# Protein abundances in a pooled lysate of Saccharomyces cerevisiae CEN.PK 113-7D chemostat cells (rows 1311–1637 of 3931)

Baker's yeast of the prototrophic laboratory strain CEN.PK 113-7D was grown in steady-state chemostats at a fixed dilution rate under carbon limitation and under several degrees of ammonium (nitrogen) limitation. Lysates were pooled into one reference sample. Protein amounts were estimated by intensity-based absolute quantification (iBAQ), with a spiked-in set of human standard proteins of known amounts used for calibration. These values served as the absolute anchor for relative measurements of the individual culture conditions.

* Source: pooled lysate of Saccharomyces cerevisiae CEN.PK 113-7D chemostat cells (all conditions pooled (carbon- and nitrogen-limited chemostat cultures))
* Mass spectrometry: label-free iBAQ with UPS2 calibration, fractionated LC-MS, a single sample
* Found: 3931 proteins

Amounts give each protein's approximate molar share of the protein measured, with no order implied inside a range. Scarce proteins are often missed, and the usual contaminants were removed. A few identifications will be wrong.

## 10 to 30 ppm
AAT1 (Aspartate aminotransferase, mitochondrial); ABD1 (mRNA cap guanine-N(7) methyltransferase); ACP1 (Acyl carrier protein, mitochondrial); ADP1 (Probable ATP-dependent permease); AFG3 (Mitochondrial inner membrane m-AAA protease component YTA10); AIM18 (Altered inheritance of mitochondria protein 18, mitochondrial); AIM36 (Altered inheritance of mitochondria protein 36, mitochondrial); AKR1 (Palmitoyltransferase AKR1); ALB1 (Ribosome biogenesis protein ALB1); ALE1 (Lysophospholipid acyltransferase); ALG5 (Dolichyl-phosphate beta-glucosyltransferase); ALT1 (Alanine aminotransferase, mitochondrial); AMD1 (AMP deaminase); AMS1 (Alpha-mannosidase); APL3 (AP-2 complex subunit alpha); APL6 (AP-3 complex subunit beta); ARI1 (NADPH-dependent aldehyde reductase ARI1); ARP7 (Actin-related protein 7); ASF1 (Histone chaperone ASF1); AVL9 (Late secretory pathway protein AVL9); BBC1 (Myosin tail region-interacting protein MTI1); BCH1 (Protein BCH1); BET1 (Protein transport protein BET1).
BFR2 (Protein BFR2); BNA1 (3-hydroxyanthranilate 3,4-dioxygenase); BNA2 (Indoleamine 2,3-dioxygenase); BRO1 (Vacuolar-sorting protein BRO1); BUR6 (Negative cofactor 2 complex subunit alpha); BXI1 (Bax inhibitor 1); CAB1 (Pantothenate kinase CAB1); CBS2 (Cytochrome B translational activator CBS2); CCT5 (T-complex protein 1 subunit epsilon); CDC53 (Cell division control protein 53); CET1 (mRNA-capping enzyme subunit beta); CHS6 (Chitin biosynthesis protein CHS6); CKB2 (Casein kinase II subunit beta'); CMC1 (COX assembly mitochondrial protein); CNB1 (Calcineurin subunit B); COF1 (Cofilin); COQ8 (Atypical kinase COQ8, mitochondrial); COQ9 (Ubiquinone biosynthesis protein COQ9, mitochondrial); COX11 (Cytochrome c oxidase assembly protein COX11, mitochondrial); COX19 (Cytochrome c oxidase assembly protein COX19); CPD1 (2',3'-cyclic-nucleotide 3'-phosphodiesterase); CSE2 (Mediator of RNA polymerase II transcription subunit 9); CSL4 (Exosome complex component CSL4).
CTA1 (Peroxisomal catalase A); CTR3 (Copper transport protein CTR3); CYC3 (Holocytochrome-c synthase); DAL2 (Allantoicase); DBF2 (Cell cycle protein kinase DBF2); DBP10 (ATP-dependent RNA helicase DBP10); DBP8 (ATP-dependent RNA helicase DBP8); DFG5 (Mannan endo-1,6-alpha-mannosidase DFG5); DID2 (Vacuolar protein-sorting-associated protein 46); DMA1 (E3 ubiquitin-protein ligase DMA1); DOP1 (Protein DOP1); DPB4 (DNA polymerase epsilon subunit D); DPL1 (Sphingosine-1-phosphate lyase); DRS1 (ATP-dependent RNA helicase DRS1); DUR1,2 (Urea amidolyase); EBP2 (rRNA-processing protein EBP2); ECM1 (Shuttling pre-60S factor ECM1); ECM14 (Inactive metallocarboxypeptidase ECM14); ECM38 (Glutathione hydrolase proenzyme); ELP2 (Elongator complex protein 2); EMP24 (Endosomal protein P24B); EMW1 (Essential for maintenance of the cell wall protein 1); ENT2 (Epsin-2).
ERB1 (Ribosome biogenesis protein ERB1); ERG7 (Lanosterol synthase ERG7); ERP3 (Protein ERP3); ETT1 (Enhancer of translation termination 1); FAA3 (Long-chain-fatty-acid--CoA ligase 3); FAP7 (Adenylate kinase isoenzyme 6 homolog FAP7); FMC1 (ATP synthase assembly factor FMC1, mitochondrial); FMP41 (Oxaloacetate tautomerase FMP41, mitochondrial); FSH1 (Family of serine hydrolases 1); FYV7 (rRNA-processing protein FYV7); GAR1 (H/ACA ribonucleoprotein complex subunit GAR1); GCS1 (ADP-ribosylation factor GTPase-activating protein GCS1); GCY1 (Glycerol 2-dehydrogenase (NADP(+))); GDH2 (NAD-specific glutamate dehydrogenase); GET2 (Golgi to ER traffic protein 2); GGA1 (ADP-ribosylation factor-binding protein GGA1); GIM3 (Prefoldin subunit 4); GLR1 (Glutathione reductase); GNA1 (Glucosamine 6-phosphate N-acetyltransferase); GON7 (EKC/KEOPS complex subunit GON7); GPI17 (GPI transamidase component GPI17); GPM2 (Phosphoglycerate mutase 2); GPT2 (Glycerol-3-phosphate O-acyltransferase 2).
GRE2 (NADPH-dependent methylglyoxal reductase GRE2); GRX2 (Glutaredoxin-2); GRX5 (Monothiol glutaredoxin-5, mitochondrial); GSY1 (Glycogen [starch] synthase isoform 1); HCH1 (Hsp90 co-chaperone HCH1); HIF1 (HAT1-interacting factor 1); HSM3 (DNA mismatch repair protein HSM3); HUB1 (Ubiquitin-like modifier HUB1); IAH1 (Isoamyl acetate-hydrolyzing esterase); IML2 (Inclusion body clearance protein IML2); IMO32 (Probable alcohol acetyltransferase); INP53 (Polyphosphatidylinositol phosphatase INP53); ISN1 (IMP-specific 5'-nucleotidase 1); IST2 (Increased sodium tolerance protein 2); ISW1 (ISWI chromatin-remodeling complex ATPase ISW1); ISW2 (ISWI chromatin-remodeling complex ATPase ISW2); KAP104 (Importin subunit beta-2); KAP114 (Importin subunit beta-5); KIC1 (Serine/threonine-protein kinase KIC1); KRE6 (Beta-glucan synthesis-associated protein KRE6); KTI12 (Protein KTI12); LAP2 (Leucine aminopeptidase 2); LHS1 (Heat shock protein 70 homolog LHS1).
LRO1 (Phospholipid:diacylglycerol acyltransferase); LSB1 (LAS seventeen-binding protein 1); LSM2 (LSM complex subunit LSM2); LSM5 (LSM complex subunit LSM5); LSM7 (LSM complex subunit LSM7); MAF1 (Repressor of RNA polymerase III transcription MAF1); MAK11 (Protein MAK11); MAK21 (Ribosome biogenesis protein MAK21); MAK5 (ATP-dependent RNA helicase MAK5); MAL32 (Alpha-glucosidase MAL32); MCM2 (DNA replication licensing factor MCM2); MCM4 (DNA replication licensing factor MCM4); MCM7 (DNA replication licensing factor MCM7); MCX1 (ATP-dependent clpX-like chaperone, mitochondrial); MED4 (Mediator of RNA polymerase II transcription subunit 4); MED7 (Mediator of RNA polymerase II transcription subunit 7); MET1 (Uroporphyrinogen-III C-methyltransferase); MET12 (Methylenetetrahydrofolate reductase 1); MET18 (DNA repair/transcription protein MET18/MMS19); MGM1 (Dynamin-like GTPase MGM1, mitochondrial); MHF2 (Inner kinetochore subunit MHF2); MIA40 (Mitochondrial intermembrane space import and assembly protein 40); MNN1 (Alpha-1,3-mannosyltransferase MNN1).
MNN5 (Alpha-1,2-mannosyltransferase MNN5); MPC1 (Mitochondrial pyruvate carrier 1); MPP10 (U3 small nucleolar RNA-associated protein MPP10); MRN1 (RNA-binding protein MRN1); MRP1 (Small ribosomal subunit protein mS43); MRP17 (Small ribosomal subunit protein bS6m); MRP51 (Small ribosomal subunit protein bS1m); MRP7 (Large ribosomal subunit protein bL27m); MRP8 (Uncharacterized protein MRP8); MRPL10 (Large ribosomal subunit protein uL15m); MRPL11 (Large ribosomal subunit protein uL10m); MRPL15 (Large ribosomal subunit protein mL57); MRPL16 (Large ribosomal subunit protein uL16m); MRPL24 (Large ribosomal subunit protein bL28m); MRPL3 (Large ribosomal subunit protein mL44); MRPS12 (Small ribosomal subunit protein uS12m); MRPS18 (Small ribosomal subunit protein uS11m); MRPS35 (Small ribosomal subunit protein mS45); MRS6 (Rab proteins geranylgeranyltransferase component A); MRX12 (MIOREX complex component 12); MRX9 (MIOREX complex component 9); MSH6 (DNA mismatch repair protein MSH6); MSW1 (Tryptophan--tRNA ligase, mitochondrial).
MTC3 (Maintenance of telomere capping protein 3, mitochondrial); MTR10 (mRNA transport regulator MTR10); MVP1 (Sorting nexin MVP1); MYO5 (Myosin-5); NAB3 (Nuclear polyadenylated RNA-binding protein 3); NAT2 (Putative N-terminal acetyltransferase 2); NBR9 (Endonuclease NBR9); NDC1 (Nucleoporin NDC1); NFU1 (NifU-like protein, mitochondrial); NMA1 (Nicotinamide/nicotinic acid mononucleotide adenylyltransferase 1); NMA111 (Pro-apoptotic serine protease NMA111); NMD5 (Nonsense-mediated mRNA decay protein 5); NOP12 (Nucleolar protein 12); NOP13 (Nucleolar protein 13); NOP14 (Nucleolar complex protein 14); NOP15 (Ribosome biogenesis protein 15); NOP6 (Nucleolar protein 6); NOP7 (Pescadillo homolog); NOT3 (General negative regulator of transcription subunit 3); NOT5 (General negative regulator of transcription subunit 5); NPL6 (Chromatin structure-remodeling complex subunit RSC7); NSA1 (Ribosome biogenesis protein NSA1); NTE1 (Lysophospholipase NTE1).
NUP157 (Nucleoporin NUP157); NUP192 (Nucleoporin NUP192); OPT2 (Oligopeptide transporter 2); OSH6 (Oxysterol-binding protein homolog 6); OST5 (Dolichyl-diphosphooligosaccharide--protein glycosyltransferase subunit OST5); OSW7 (Outer spore wall protein 7); OXA1 (Mitochondrial inner membrane protein OXA1); OXP1 (5-oxoprolinase); PAF1 (RNA polymerase II-associated protein 1); PAN1 (Actin cytoskeleton-regulatory complex protein PAN1); PBR1 (Uncharacterized oxidoreductase YNL181W); PCC1 (EKC/KEOPS complex subunit PCC1); PDR12 (ATP-dependent permease PDR12); PDR17 (Phosphatidylinositol transfer protein PDR17); PDS5 (Sister chromatid cohesion protein PDS5); PET123 (Small ribosomal subunit protein mS26); PET191 (Mitochondrial protein PET191); PIC2 (Mitochondrial phosphate carrier protein 2); PMC1 (Calcium-transporting ATPase 2); PMT2 (Dolichyl-phosphate-mannose--protein mannosyltransferase 2); POA1 (ADP-ribose 1''-phosphate phosphatase); POB3 (FACT complex subunit POB3); PPZ1 (Serine/threonine-protein phosphatase PP-Z1).
PRD1 (Saccharolysin); PRS5 (Ribose-phosphate pyrophosphokinase 5); PTC2 (Protein phosphatase 2C homolog 2); PTH2 (Peptidyl-tRNA hydrolase 2); PWP2 (Periodic tryptophan protein 2); QNS1 (Glutamine-dependent NAD(+) synthetase); RAD1 (DNA repair protein RAD1); RAD27 (Flap endonuclease 1); RAD51 (DNA repair protein RAD51); RAP1 (DNA-binding protein RAP1); RBG1 (Ribosome-interacting GTPase 1); RCK2 (Serine/threonine-protein kinase RCK2); RCL1 (rRNA processing protein RCL1); RDH54 (DNA repair and recombination protein RDH54); RDI1 (Rho GDP-dissociation inhibitor); REP2 (Partitioning protein REP2); REX2 (Oligoribonuclease, mitochondrial); RFC5 (Replication factor C subunit 5); RIB5 (Riboflavin synthase); RMD9 (RNA-binding protein RMD9, mitochondrial); ROK1 (ATP-dependent RNA helicase ROK1); RPA49 (DNA-directed RNA polymerase I subunit RPA49); RPB5 (DNA-directed RNA polymerases I, II, and III subunit RPABC1).
RPC40 (DNA-directed RNA polymerases I and III subunit RPAC1); RPF1 (Ribosome production factor 1); RRF1 (Ribosome-recycling factor, mitochondrial); RRT2 (Diphthine methyltransferase); RSC58 (Chromatin structure-remodeling complex protein RSC58); RSC9 (Chromatin structure-remodeling complex subunit RSC9); RSM27 (Small ribosomal subunit protein mS33); RUB1 (NEDD8-like protein RUB1); SAM35 (Sorting assembly machinery 35 kDa subunit); SAP155 (SIT4-associating protein SAP155); SAS10 (Something about silencing protein 10); SCO1 (Protein SCO1, mitochondrial); SCW11 (Probable family 17 glucosidase SCW11); SDC1 (COMPASS component SDC1); SDO1 (Ribosome maturation protein SDO1); SEC11 (Signal peptidase complex catalytic subunit SEC11); SEC15 (Exocyst complex component SEC15); SEC63 (Protein translocation protein SEC63); SEC7 (ADP-ribosylation factor guanine nucleotide-exchange factor SEC7); SED5 (Integral membrane protein SED5); SHS1 (Seventh homolog of septin 1); SIN3 (Transcriptional regulatory protein SIN3); SKI3 (Superkiller protein 3).
SLA1 (Actin cytoskeleton-regulatory complex protein SLA1); SLM1 (Phosphatidylinositol 4,5-bisphosphate-binding protein SLM1); SMD2 (Small nuclear ribonucleoprotein Sm D2); SOF1 (Protein SOF1); SPB1 (27S pre-rRNA (guanosine(2922)-2'-O)-methyltransferase); SPC3 (Signal peptidase complex subunit 3); SPT5 (Transcription elongation factor SPT5); SRN2 (Protein SRN2); SRP102 (Signal recognition particle receptor subunit beta); SRP21 (Signal recognition particle subunit SRP21); SSF1 (Ribosome biogenesis protein SSF1); STE23 (A-factor-processing enzyme); STE50 (Protein STE50); STT3 (Dolichyl-diphosphooligosaccharide--protein glycosyltransferase subunit STT3); STV1 (V-type proton ATPase subunit a, Golgi isoform); SUS1 (SAGA complex subunit SUS1); SWI3 (SWI/SNF complex subunit SWI3); TAF12 (SAGA complex/transcription factor TFIID complex subunit TAF12); TAF9 (SAGA complex/transcription factor TFIID complex subunit TAF9); TDA3 (Putative oxidoreductase TDA3); THI20 (Hydroxymethylpyrimidine/phosphomethylpyrimidine kinase THI20); THP1 (Nuclear mRNA export protein THP1); TIM21 (Mitochondrial import inner membrane translocase subunit TIM21).
TIM23 (Mitochondrial import inner membrane translocase subunit TIM23); TIM50 (Mitochondrial import inner membrane translocase subunit TIM50); TLG2 (t-SNARE affecting a late Golgi compartment protein 2); TOM22 (Mitochondrial import receptor subunit TOM22); TPK1 (cAMP-dependent protein kinase type 1); TPS3 (Trehalose synthase complex regulatory subunit TPS3); TRM3 (tRNA (guanosine(18)-2'-O)-methyltransferase); TRR2 (Thioredoxin reductase 2, mitochondrial); TSL1 (Trehalose synthase complex regulatory subunit TSL1); TSR2 (Pre-rRNA-processing protein TSR2); TY1B-NL1 (Transposon Ty1-NL1 Gag-Pol polyprotein); TYW1 (S-adenosyl-L-methionine-dependent tRNA 4-demethylwyosine synthase); UBA2 (Ubiquitin-activating enzyme E1-like); UFD2 (E4 ubiquitin-protein ligase UFD2); URB1 (Nucleolar pre-ribosomal-associated protein 1); URB2 (Nucleolar pre-ribosomal-associated protein 2); UTP23 (rRNA-processing protein UTP23); UTP4 (U3 small nucleolar RNA-associated protein 4); UTP5 (U3 small nucleolar RNA-associated protein 5); UTP9 (U3 small nucleolar RNA-associated protein 9); UTR4 (Enolase-phosphatase E1); VIP1 (Inositol hexakisphosphate and diphosphoinositol-pentakisphosphate kinase); VPS4 (Vacuolar protein sorting-associated protein 4).
VPS75 (Vacuolar protein sorting-associated protein 75); YBR056W (Uncharacterized glycosyl hydrolase YBR056W); YCF1 (Metal resistance protein YCF1); YCG1 (Condensin complex subunit 3); YCK2 (Casein kinase I homolog 2); YGL114W (Putative oligopeptide transporter YGL114W); YGR250C (Uncharacterized RNA-binding protein YGR250C); YGR266W (Uncharacterized protein YGR266W); YHR122W (MIP18 family protein YHR122W); YJL133C-A (Uncharacterized protein YJL133C-A); YKL069W (Free methionine-R-sulfoxide reductase); YKL100C (Probable intramembrane protease YKL100C); YLR413W (Cell membrane protein YLR413W); YME1 (Mitochondrial inner membrane i-AAA protease supercomplex subunit YME1); YML6 (Large ribosomal subunit protein uL4m); YMR099C (Glucose-6-phosphate 1-epimerase); YMR178W (Uncharacterized protein YMR178W); YMR196W (Uncharacterized protein YMR196W); YNL194C (Uncharacterized plasma membrane protein YNL194C); YOL057W (Probable dipeptidyl peptidase 3); YOS1 (Protein transport protein YOS1); YPK1 (Serine/threonine-protein kinase YPK1); YPQ1 (Vacuolar lysine transporter YPQ1).
YPR098C (Uncharacterized mitochondrial outer membrane protein YPR098C); YPT52 (GTP-binding protein YPT52); YRA2 (RNA annealing protein YRA2); YRB30 (Ran-specific GTPase-activating protein 30); YTA12 (Mitochondrial inner membrane m-AAA protease component YTA12).